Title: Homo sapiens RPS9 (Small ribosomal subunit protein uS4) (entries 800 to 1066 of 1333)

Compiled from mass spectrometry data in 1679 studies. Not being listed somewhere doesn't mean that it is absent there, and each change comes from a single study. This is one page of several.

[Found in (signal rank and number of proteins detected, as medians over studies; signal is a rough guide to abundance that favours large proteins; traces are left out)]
- NCI-H929 cells  no. 1100 of 8500 (1 study)
- thyroid  no. 510 of 1900 (3 studies, 460 to 660)
- high-grade glioma  no. 680 of 3500 (2 studies, 260 to 1100)
- heart  no. 610 of 2800 (5 studies, 300 to 680)
- anus  no. 590 of 2600 (1 study)
- frontal lobe  no. 630 of 3000 (1 study)
- MCF7 and T47D cells  no. 1000 of 7400 (1 study)
- SNU-475 cells  no. 380 of 1000 (1 study)
- heart left ventricle  no. 680 of 3100 (5 studies, 470 to 1500)
- lymph node  no. 550 of 2000 (1 study)
- vertebral bone  no. 230 of 360 (1 study)
- left ventricle myocardium  no. 660 of 2800 (1 study)
- upper respiratory tract swabs (Homo sapiens with Severe acute respiratory syndrome coronavirus 2)  no. 440 of 1200 (1 study)
- medulla-derived Silk-Ovarioids  no. 300 of 580 (1 study)
- cortex-derived Silk-Ovarioids  no. 300 of 580 (1 study)
- SCaBER cells  no. 930 of 5400 (1 study)
- myospheres  no. 630 of 2500 (1 study)
- intestine  no. 620 of 2400 (2 studies, 24 to 1200)
- saliva  no. 450 of 1200 (1 study)
- PANC-1 and stellate cell co-culture  no. 610 of 2200 (1 study)
- iris  no. 690 of 2800 (1 study)
- hepatocyte-like cells  no. 750 of 3300 (1 study)
- acute myeloid leukemia cells  no. 870 of 4300 (1 study)
- UPMM2 cells  no. 730 of 3000 (1 study)
- circulating osteoprogenitor cells  no. 720 of 2900 (1 study)
- SCC13 cells  no. 890 of 4400 (1 study)
- hair shaft  no. 280 of 440 (1 study)
- skeletal muscle organoids  no. 410 of 920 (1 study)
- 92-1 cells  no. 750 of 2900 (1 study)
- meningioma  no. 560 of 1600 (2 studies, 370 to 740)
- SGBS preadipocytes  no. 720 of 2600 (1 study)
- tear fluid  no. 740 of 2700 (6 studies, 480 to 830)
- sputum  no. 680 of 2200 (2 studies, 390 to 980)
- frontal cortex  no. 910 of 3900 (4 studies, 390 to 1600)
- EBC-1 cells  no. 1000 of 5000 (2 studies, 270 to 1800)
- prefrontal cortex  no. 1000 of 5000 (2 studies, 750 to 1300)
- NP/inner annulus fibrosus  no. 470 of 990 (1 study)
- nasal mucosa  no. 730 of 2400 (2 studies, 510 to 950)
- white matter  no. 820 of 3100 (4 studies, 690 to 1600)
- tubulointerstitium  no. 530 of 1300 (1 study)
- retina  no. 950 of 4100 (2 studies, 870 to 1000)
- cerebellum  no. 920 of 3700 (4 studies, 400 to 1500)
- synovial fibroblasts  no. 970 of 4100 (2 studies, 430 to 1500)
- internal thoracic artery endothelial cells  no. 840 of 3000 (1 study)
- 1411H cells  no. 700 of 2100 (1 study)
- sural nerve  no. 470 of 920 (1 study)
- mitral valve  no. 850 of 3000 (1 study)
- amniotic fluid cells  no. 750 of 2200 (2 studies, 270 to 1200)
- occipital cortex  no. 980 of 3800 (1 study)
- HEK293T cells (Homo sapiens with Human immunodeficiency virus 2)  no. 460 of 820 (1 study)
- retinal pigment epithelium  no. 1400 of 7100 (1 study)
- outer annulus fibrosus  no. 640 of 1500 (1 study)
- tumor interstitial fluid  no. 780 of 2200 (1 study)
- premotor cortex  no. 1000 of 3700 (1 study)
- lymph node perfusate  no. 630 of 1500 (1 study)
- appendix  no. 740 of 2000 (1 study)
- muscle-tendon tissue  no. 910 of 3000 (1 study)
- SW1710 cells  no. 840 of 2500 (1 study)
- surgical drain fluid  no. 680 of 1700 (1 study)
- medulloblastoma  no. 1500 of 7700 (2 studies, 180 to 2800)
- uterosacral ligament  no. 490 of 870 (1 study)
- kidney tubulointerstitium  no. 1400 of 6800 (1 study)
- neutrophils  no. 950 of 3000 (4 studies, 500 to 1400)
- arterial media  no. 450 of 670 (1 study)
- naive pluripotent stem cells  no. 1100 of 4300 (1 study)
- right atrial appendage  no. 1100 of 3900 (1 study)
- hippocampus  no. 1200 of 4500 (4 studies, 420 to 1900)
- HFF cells infected with parasites (Toxoplasma gondii with Homo sapiens)  no. 1100 of 4000 (1 study)
- RC-K8 cells  no. 1600 of 7800 (1 study)
- parietal cortex  no. 1100 of 3700 (1 study)
- HEK293T cells (Homo sapiens with Human immunodeficiency virus 1)  no. 500 of 800 (1 study)
- MCF7-TR cells  no. 1000 of 3100 (1 study)
- LM2 cells  no. 1600 of 7400 (1 study)
- intervertebral disc  no. 700 of 1400 (1 study)
- nucleus pulposus  no. 560 of 830 (1 study)
- alveolar type 2 epithelial cells  no. 980 of 2600 (1 study)
- femoral artery  no. 1200 of 3600 (1 study)
- medulla oblongata  no. 1100 of 2900 (1 study)
- adrenal medulla  no. 1000 of 2400 (1 study)
- aortic valve  no. 1300 of 3800 (1 study)
- inner annulus fibrosus  no. 650 of 970 (1 study)
- infrarenal aorta  no. 1000 of 2300 (1 study)
- Hs68 cells  no. 740 of 1200 (1 study)
- HCA2 fibroblasts  no. 990 of 2000 (1 study)
- HK-2 cells  no. 1500 of 4600 (2 studies, 260 to 2800)
- drain fluid  no. 880 of 1500 (1 study)
- temporal lobe  no. 1500 of 3800 (1 study)
- nasal secretions  no. 930 of 1400 (1 study)
- pleura  no. 1900 of 5500 (1 study)
- bile  no. 1200 of 2000 (2 studies, 1100 to 1200)
- Patu-T cells  no. 1500 of 2800 (1 study)
- type 1 skeletal muscle fibers  no. 1200 of 1900 (1 study)
- type 2 skeletal muscle fibers  no. 1300 of 1900 (1 study)
- dental plaque (microbial community with Homo sapiens)  no. 1600 of 2500 (1 study)
- HBLAK cells  no. 1600 of 2400 (1 study)
- motor cortex  no. 1800 of 3000 (1 study)
- low-grade serous ovarian cancer cells  no. 2000 of 3400 (1 study)
- dorsolateral prefrontal cortex  no. 1800 of 2800 (1 study)
- Flp-In T-REx 293 cells  no. 3600 of 8300 (1 study)
- blood platelets  no. 2800 of 4100 (1 study)

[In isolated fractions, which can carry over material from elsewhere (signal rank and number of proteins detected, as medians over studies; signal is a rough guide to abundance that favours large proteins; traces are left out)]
- HEK293F cells, sucrose cushion pellet  no. 4 of 2000 (1 study)
- IMR-90 cells, insoluble fraction  no. 15 of 7300 (1 study)
- HEK293T cells, microsomes  no. 15 of 6400 (1 study)
- RT4 cells, amyloid fraction  no. 8 of 1300 (1 study)
- HEK293 cells, Sarkosyl-soluble fraction  no. 15 of 3300 (1 study)
- HT-1197 cells, amyloid fraction  no. 10 of 1500 (1 study)
- ARH-77 cells, cell surface  no. 17 of 2500 (1 study)
- Expi293F cells, ribosomes  no. 7 of 410 (1 study)
- L363 cells, cell surface  no. 19 of 3000 (1 study)
- BEL-1 cells, cell surface  no. 22 of 2300 (1 study)
- BEAS-2B cells, cytoplasm  no. 29 of 3800 (1 study)
- engineered vascular tissue, ECM-enriched extract (guanidine)  no. 44 of 7800 (1 study)
- BV-173 cells, cell surface  no. 27 of 2500 (1 study)
- HEK293F cells, microsomes  no. 35 of 3500 (1 study)
- K562 cells, extracellular vesicles  no. 27 of 1700 (2 studies, 26 to 28)
- virions (Zaire ebolavirus with Homo sapiens)  no. 38 of 3300 (1 study)
- HEK293F cells, cytoplasm  no. 51 of 5700 (1 study)
- BLaER1 cells, chromatin  no. 50 of 4800 (1 study)
- rhabdomyosarcoma cells, membranes  no. 50 of 4500 (1 study)
- KOPN-8 cells, cell surface  no. 35 of 2100 (1 study)
- SEM cells, cell surface  no. 37 of 2400 (1 study)
- TOM-1 cells, cell surface  no. 37 of 2300 (1 study)
- umbilical vein endothelial cells, mitochondria (Homo sapiens with Acinetobacter baumannii)  no. 39 of 2600 (1 study)
- mammary epithelial cells, ribosomes  no. 24 of 880 (1 study)
- RPMI 8226 cells, cell surface  no. 45 of 2900 (2 studies, 34 to 56)
- EBV B lymphoblastoid cells, cell surface  no. 45 of 2700 (1 study)
- HEK293F cells, cytosol  no. 47 of 2900 (1 study)
- HEK293 cells, polysome fractions 9-10  no. 50 of 2900 (1 study)
- MIA PaCa-2 cells, membranes  no. 45 of 2300 (1 study)
- fibroblasts, ribosomes  no. 19 of 400 (1 study)
- SUP-B15 cells, cell surface  no. 46 of 2300 (1 study)
- RS4;11 cells, cell surface  no. 51 of 2600 (1 study)
- MOLM-14 cells, extracellular vesicles  no. 53 of 2800 (1 study)
- 16HBE14o- cells, extracellular vesicles  no. 29 of 830 (1 study)
- KE-37 cells, centrosomes  no. 56 of 3000 (1 study)
- U2OS cells, microtubule-enriched residue  no. 55 of 2800 (1 study)
- T128 cells, cell surface  no. 55 of 2800 (1 study)
- HEK293 cells, polysome fractions 11-20  no. 50 of 2300 (1 study)
- fetal cortex cerebroids, soluble ECM fraction  no. 57 of 2800 (1 study)
- MOLM-13 cells, mitochondria  no. 51 of 2100 (1 study)
- Huh7 cells, polysomes  no. 38 of 990 (1 study)
- AC16 cells, extracellular vesicles  no. 55 of 2000 (1 study)
- Huh7 cells, polysomes (Homo sapiens with Zika virus)  no. 39 of 960 (1 study)
- myeloma plasma cells, cell surface  no. 60 of 2000 (1 study)
- H1299 cells, nuclear inclusions  no. 77 of 3300 (1 study)
- MDA-MB-231 cells, cytosol  no. 88 of 4200 (1 study)
- melanoma cells, 40S ribosomal subunits  no. 29 of 460 (1 study)
- Huh7 cells, polysomes (Homo sapiens with Poliovirus)  no. 43 of 990 (1 study)
- lung, insoluble fraction  no. 51 of 1400 (1 study)
- HEK293 cells, cytosol  no. 83 of 3500 (1 study)
- HEK293T cells, extracellular vesicles  no. 70 of 2300 (4 studies, 46 to 290)
- REH cells, cell surface  no. 69 of 2300 (1 study)
- trophectoderm stem cells, nanovesicles  no. 69 of 2100 (1 study)
- substantia nigra, neuromelanin granules  no. 66 of 1800 (1 study)
- kidney organoids, extracellular matrix  no. 94 of 3500 (1 study)
- A549 cells, nucleus  no. 63 of 1500 (1 study)
- SK-N-BE(2)-C cells, plasma membrane  no. 120 of 4900 (1 study)
- fibroblasts, organelles  no. 140 of 6700 (1 study)
- AGS cells, extracellular vesicles (Homo sapiens with Helicobacter pylori)  no. 68 of 1600 (1 study)
- MM.1S cells, cell surface  no. 93 of 2900 (1 study)
- SK-OV-3 cells, extracellular vesicles  no. 59 of 1200 (1 study)
- HEK293T cells, virus-like particles  no. 22 of 150 (1 study)
- apoptotic bodies, extracellular vesicles  no. 85 of 2200 (1 study)
- AMO-1 cells, cell surface  no. 92 of 2600 (3 studies, 26 to 130)
- liver, microsomes  no. 110 of 3800 (1 study)
- endothelial cells, soluble fraction  no. 42 of 530 (1 study)
- fibroblasts, organelles (Homo sapiens with Murine respirovirus)  no. 150 of 6700 (1 study)
- myoblasts, membranes  no. 100 of 3000 (1 study)
- kidney organoids, cellular fraction  no. 120 of 4100 (1 study)
- foreskin fibroblasts, cytoplasm  no. 140 of 5900 (1 study)
- engineered vascular tissue, soluble extract  no. 170 of 8100 (1 study)
- Huh7 cells, polysomes (Homo sapiens with Dengue virus)  no. 57 of 880 (1 study)
- HEK293T cells, SDS-insoluble fraction  no. 33 of 280 (1 study)
- umbilical vein endothelial cells, mitochondria  no. 110 of 2900 (1 study)
- AGS cells, extracellular vesicles  no. 78 of 1400 (1 study)
- U2OS cells, nucleus  no. 100 of 2300 (2 studies, 88 to 110)
- HEK293 cells, extracellular vesicles  no. 59 of 770 (1 study)
- HEK293F cells, nucleus  no. 160 of 5100 (1 study)
- induced pluripotent stem cells, mitochondria-enriched membranes  no. 120 of 3300 (1 study)
- BEAS-2B cells, nucleus  no. 130 of 3600 (1 study)
- appendix, lysosome-enriched fraction  no. 100 of 2100 (1 study)
- LAPC-4 cells, extracellular vesicles  no. 170 of 5600 (1 study)
- MRC-5 cells, membranes  no. 120 of 2800 (1 study)
- iPSC-derived cardiac fibroblast matrix, decellularized extracellular matrix  no. 180 of 5700 (1 study)
- MCF-7 cells, extracellular vesicles  no. 110 of 2000 (4 studies, 67 to 450)
- vascular smooth muscle cells, extracellular vesicles  no. 120 of 2300 (2 studies, 63 to 170)
- KM12L4a cells, culture medium  no. 130 of 2700 (1 study)
- 16HBE14o- cells, microvesicles  no. 150 of 3800 (1 study)
- SH-SY5Y cells, plasma membrane  no. 170 of 4600 (1 study)
- SH-SY5Y cells, extracellular neuromelanin-like granules  no. 110 of 1900 (1 study)
- HEK293 cells, soluble fraction  no. 180 of 4300 (1 study)
- cardiac progenitor cells, extracellular vesicles  no. 80 of 880 (1 study)
- Jurkat cells, extracellular vesicles  no. 150 of 3100 (2 studies, 120 to 190)
- 16HBE14o- cells, microvesicles (Homo sapiens with Mycobacteroides abscessus)  no. 190 of 4500 (1 study)
- C91/PL cells, virions (Homo sapiens with Human T-lymphotropic virus 1)  no. 130 of 2100 (1 study)
- SU-DHL-5 cells, chromatin  no. 170 of 3400 (1 study)
- SW1353 cells, ribosomes  no. 56 of 360 (1 study)
- PC-3 cells, extracellular vesicles  no. 180 of 3600 (1 study)
- HAP1 cells, mitochondria  no. 160 of 2700 (1 study)
- A549 cells, early endosomes (Homo sapiens with Influenza A virus)  no. 260 of 7400 (1 study)
- iPSC-derived astrocytes, extracellular vesicles (Homo sapiens with JC polyomavirus)  no. 180 of 3600 (1 study)
- SH-SY5Y cells, cell surface  no. 150 of 2300 (1 study)
- endometrial tumor, extracellular vesicles  no. 93 of 900 (1 study)
- endothelial cells, extracellular vesicles  no. 100 of 1100 (1 study)
- pancreatic cancer stem cells, culture medium  no. 120 of 1400 (1 study)
- pancreatic cancer cells, culture medium  no. 120 of 1300 (1 study)
- HEK293 cells, exported nanoparticle-condensate complexes  no. 160 of 2500 (1 study)
- U2OS cells, mitochondria-enriched membranes  no. 200 of 3900 (1 study)
- metastatic melanoma tissue, extracellular vesicles  no. 260 of 6000 (1 study)
- KG-1a cells, SMA-resistant membranes  no. 170 of 2700 (1 study)
- activated naive B cells, cytoplasm  no. 80 of 560 (1 study)
- IMR-90 cells, soluble fraction  no. 280 of 7100 (1 study)
- UM-UC-3 cells, extracellular matrix  no. 88 of 650 (1 study)
- U2OS cells, chromatin  no. 210 of 3600 (2 studies, 180 to 240)
- brain microvessels, microvessels  no. 140 of 1600 (1 study)
- brain microvascular endothelial cells, extracellular vesicles (Homo sapiens with Escherichia coli)  no. 120 of 1200 (1 study)
- cerebral cortex, microvessels  no. 280 of 6100 (1 study)
- colorectal cancer cell lines, culture medium  no. 230 of 4100 (1 study)
- PLB-985 cells, extracellular vesicles (Homo sapiens with Aspergillus fumigatus)  no. 140 of 1500 (1 study)
- U-87 MG cells, histones  no. 65 of 320 (1 study)
- MT-2 cells, culture medium (Homo sapiens with human T-lymphotropic virus 1)  no. 110 of 830 (1 study)
- MDA-MB-231 cells, extracellular vesicles  no. 160 of 1900 (5 studies, 89 to 350)
- PLB-985 cells, extracellular vesicles  no. 140 of 1500 (1 study)
- SK-BR-3 cells, membranes  no. 190 of 2500 (1 study)
- breast fibroblasts, extracellular vesicles  no. 130 of 1100 (1 study)
- natural killer cells, extracellular vesicles  no. 100 of 700 (1 study)
- foreskin fibroblasts, nucleus  no. 260 of 4500 (1 study)
- NCCIT cells, membranes  no. 230 of 3400 (1 study)
- NLF cells, plasma membrane  no. 260 of 4300 (1 study)
- HEK293T cells, polyG inclusions  no. 93 of 520 (1 study)
- K562 cells, lysosomes  no. 260 of 3700 (1 study)
- HIPEC cells, extracellular vesicles (Homo sapiens with Human betaherpesvirus 5)  no. 200 of 2300 (1 study)
- CD4+ T cells, extracellular vesicles  no. 140 of 1000 (1 study)
- liver, low-speed pellet  no. 260 of 3600 (1 study)
- HT-29 cells, extracellular vesicles  no. 210 of 2300 (1 study)
- HPDE6-C7 cells, cell-derived extracellular matrix  no. 100 of 570 (1 study)
- iPSC-derived motor neurons, synaptosomes  no. 260 of 3300 (1 study)
- MDA-MB-231 cells, nucleus  no. 300 of 4600 (1 study)
- HUVEC, extracellular matrix deposit  no. 180 of 1700 (1 study)
- U2OS cells, mitochondrial membranes  no. 270 of 3600 (1 study)
- SK-N-AS cells, plasma membrane  no. 300 of 4400 (1 study)
- pancreatic cancer cell lines, culture medium  no. 290 of 4100 (1 study)
- glioblastoma cells, mitochondria-associated membranes  no. 400 of 7500 (1 study)
- KBM-7 cells, chromatin  no. 260 of 3200 (1 study)
- K562 cells, lysosomal insoluble fraction  no. 280 of 3600 (1 study)
- HCT116 cells, membranes  no. 260 of 3100 (2 studies, 140 to 380)
- lung microvascular endothelial cells, culture medium  no. 80 of 300 (1 study)
- HCT116 cells, nucleus  no. 260 of 3100 (4 studies, 120 to 640)
- trophectoderm stem cells, cell surface  no. 150 of 1000 (1 study)
- cingulate gyrus, sarkosyl-insoluble fraction  no. 160 of 1100 (1 study)
- trophectoderm stem cells, extracellular vesicles  no. 230 of 2300 (1 study)
- neuroblastoma tumoroids, culture medium  no. 170 of 1200 (1 study)
- HIPEC cells, extracellular vesicles  no. 230 of 2200 (1 study)
- lung fibroblasts, extracellular matrix  no. 140 of 850 (1 study)
- breast cancer bone metastatic cells, Dact1 condensates  no. 160 of 1100 (1 study)
- U937 cells, culture medium  no. 230 of 2100 (1 study)
- fibroblasts, mitochondria-enriched membranes  no. 270 of 3100 (1 study)
- A549 cells, late endosomes (Homo sapiens with Influenza A virus)  no. 420 of 7200 (1 study)
- Huh7 cells, cytoplasm  no. 380 of 5700 (1 study)
- HEK293 cells, nucleoplasm  no. 310 of 3700 (2 studies, 240 to 380)
- prostate cancer cells, culture medium  no. 310 of 3600 (2 studies, 240 to 370)
- RPE-1 cells, cell-derived extracellular matrix  no. 180 of 1200 (1 study)
- U2OS cells, SDS-insoluble fraction  no. 170 of 1000 (1 study)
- RL95-2 cells, extracellular vesicles  no. 200 of 1400 (1 study)
- MEG-01 cells, secretome  no. 260 of 2300 (1 study)
- NBL-S cells, plasma membrane  no. 380 of 4800 (1 study)
- MCF7 cells, cytosol  no. 160 of 810 (1 study)